SKA complex subunit 1 (Ska1) in Mus musculus

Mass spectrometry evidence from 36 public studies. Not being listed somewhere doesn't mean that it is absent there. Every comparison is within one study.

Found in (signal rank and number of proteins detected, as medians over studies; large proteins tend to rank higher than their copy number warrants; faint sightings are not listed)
* morula; rank 1600 of 3300 (1 study)
* oocytes and preimplantation embryos; rank 1800 of 2600 (1 study)
* E0771 cells; rank 3100 of 6000 (1 study)
* embryonic stem cells; rank 3000 of 5600 (13 studies, middle half 2500 to 4200)
* ML-1 cells; rank 3500 of 7000 (1 study)
* lymph node T cells; rank 3700 of 7000 (1 study)
* CD8+ T cells; rank 4000 of 7900 (1 study)
* embryonic fibroblasts; rank 4000 of 7100 (2 studies, 3800 to 4200)
* B cells; rank 4300 of 7500 (1 study)
* blood progenitor cells; rank 5100 of 8300 (1 study)
* embryo head; rank 4900 of 7400 (1 study)
* pluripotent stem cells; rank 4800 of 7000 (1 study)
* Hepa 1-6 cells; rank 5100 of 7800 (1 study)
* T cells; rank 5100 of 7400 (1 study)

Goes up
* B cells purified from lymph nodes of adult C57BL/6 mice | anti-CD40 + IL-4 (40 h) vs naive | quantified only in CD40 + IL-4 (n=3)
* B cells purified from lymph nodes of adult C57BL/6 mice | anti-IgM (40 h) vs naive | quantified only in IgM (n=3)
* B cells purified from lymph nodes of adult C57BL/6 mice | anti-IgM + anti-CD40 (40 h) vs naive | quantified only in IgM + CD40 (n=3)
* B cells purified from lymph nodes of adult C57BL/6 mice | anti-IgM + anti-CD40 + IL-4 (40 h) vs naive | quantified only in IgM + CD40 + IL-4 (n=3)
* B cells purified from lymph nodes of adult C57BL/6 mice | anti-IgM + IL-4 (40 h) vs naive | quantified only in IgM + IL-4 (n=3)
* CD8+ T cells from wild-type mice | CD3/CD28 stimulation for 48 h vs not stimulated, Foxk1 knockout | quantified only in KO 48 h (n=4)
* mouse embryonic stem cells (E14TG2a) differentiated towards epiblast-like cells | 24 h of epiblast-like cell induction vs untreated | 2.1x (n=4)
* mouse embryonic stem cells (E14TG2a) differentiated towards epiblast-like cells | 48 h of epiblast-like cell induction vs untreated | 2x (n=4)
* mouse embryonic stem cells (E14TG2a) differentiated towards epiblast-like cells | 72 h of epiblast-like cell induction vs untreated | 1.6x (n=4)
* oocytes isolated from mouse ovaries | postnatal day 15 vs day 10 | quantified only in P15 (n=6)

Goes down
* splenic CD23+ B cells from mice, purified and stimulated in vitro | TLR9 ligand added vs none, in wild-type B cells stimulated with anti-IgM and anti-CD40 | 1.5x (n=4)
* splenic CD23+ B cells from mice, purified and stimulated in vitro | TLR9 ligand added vs none, in Rock1 knockout B cells stimulated with anti-IgM and anti-CD40 | 1.8x (n=4)
* subcellular fractions of mouse Ba/F3 cells expressing FLT3-ITD in the juxtamembrane domain | midostaurin (100 nM, 24 h) vs untreated | 2.4x (n=3)
* immortalized mouse embryonic fibroblasts | Clpp knockout plus Lonp1 knockdown vs control | quantified only in control (n=3)
* immortalized mouse embryonic fibroblasts | Lonp1 siRNA knockdown vs non-targeting siRNA, both in Clpp knockout cells | quantified only in CLPP KO (n=3)
* mouse embryonic stem cell lines cultured in 2i medium without feeders | NOD vs B6 strain background | 1.3x (n=9)
* mouse EPP2 pancreatic cancer cells with doxycycline-induced Cas9 | 50 nM rapamycin (40 h) vs DMSO in control cells | 1.5x (n=5)
* mouse EPP2 pancreatic cancer cells with doxycycline-induced Cas9 | Ctu1 knockout vs control, both with 50 nM rapamycin | 1.8x (n=5)
* mouse EPP2 pancreatic cancer cells with doxycycline-induced Cas9 | Elp3 knockout vs control, both with 50 nM rapamycin | 2x (n=5)
* mouse EPP2 pancreatic cancer cells with doxycycline-induced Cas9 | 50 nM rapamycin (40 h) vs DMSO in Ctu1 knockout cells | 2.2x (n=5)
* mouse EPP2 pancreatic cancer cells with doxycycline-induced Cas9 | 50 nM rapamycin (40 h) vs DMSO in Elp3 knockout cells | 2x (n=5)
* MutuDC dendritic cell line from mouse | CpG vs mock | 3x (n=3)
* sorted male germ cells from mouse testis | round spermatids vs late diplotene spermatocytes | 2x (n=3)
* sorted male germ cells from mouse testis | zygotene vs leptotene spermatocytes | 1.6x (n=3)
* sorted male germ cells from mouse testis | early pachytene vs zygotene spermatocytes | 1.9x (n=3)

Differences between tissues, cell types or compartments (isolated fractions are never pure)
* Mus musculus T-cell blasts | TIS vs parental cell lysate | 4.7x higher (n=3)
* Mus musculus T-cell blasts | TIS vs parental cell lysate | 18x higher (n=3)